## MAT2B – Methionine adenosyltransferase 2 subunit beta, Bos taurus [Q29RI9]

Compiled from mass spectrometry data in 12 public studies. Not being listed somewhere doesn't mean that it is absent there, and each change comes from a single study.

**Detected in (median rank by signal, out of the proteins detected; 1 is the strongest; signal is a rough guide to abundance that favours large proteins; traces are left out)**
submandibular gland; #700 of 3100 (1 study)
vitreous humor; #460 of 1200 (1 study)
liver; #470 of 720 (1 study)
kidney; #1500 of 5200 (1 study)
rumen epithelium; #1400 of 3000 (1 study)
anterior pituitary; #1800 of 3800 (1 study)
blastocyst; #1500 of 2300 (1 study)
granulosa cells; #2100 of 4100 (1 study)
arcuate nucleus; #2600 of 4300 (1 study)

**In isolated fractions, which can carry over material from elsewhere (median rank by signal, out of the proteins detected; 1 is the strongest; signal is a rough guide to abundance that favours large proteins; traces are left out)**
oviduct, decellularized extracellular matrix; #150 of 2500 (1 study)
endometrium, decellularized extracellular matrix; #150 of 1900 (1 study)
ovarian cortex, decellularized extracellular matrix; #260 of 1900 (1 study)
ovarian medulla, decellularized extracellular matrix; #300 of 2200 (1 study)

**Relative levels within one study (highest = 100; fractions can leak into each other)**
oviduct decellularized extracellular matrix 100, endometrium decellularized extracellular matrix 83, ovarian cortex decellularized extracellular matrix 43, ovarian medulla decellularized extracellular matrix 32

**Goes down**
heat inactivation after EV depletion vs heat inactivation before EV depletion [small extracellular vesicles isolated by ultracentrifugation from foetal bovine serum]: 2× (n=3)

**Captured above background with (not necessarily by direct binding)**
anti-alpha4s pull-down vs OX8 control antibody pull-down [immunoprecipitates from bovine testis]: 24× (n=4)